## Gallus gallus RING-type E3 ubiquitin transferase (RC3H1)

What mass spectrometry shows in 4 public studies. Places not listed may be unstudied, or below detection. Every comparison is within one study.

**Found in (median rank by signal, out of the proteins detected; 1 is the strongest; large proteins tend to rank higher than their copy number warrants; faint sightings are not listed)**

  DT40 cells  rank 2400 of 6100 (1 study)
  bursa of Fabricius (Gallus gallus with Reticuloendotheliosis virus)  rank 2700 of 5600 (1 study)
  midbrain  rank 3600 of 5800 (1 study)

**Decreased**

  day 15 vs day 1 of chondrogenic culture [chondrogenic micromass cultures from chicken embryonic limb bud chondroprogenitor cells]: 2.8x (n=3)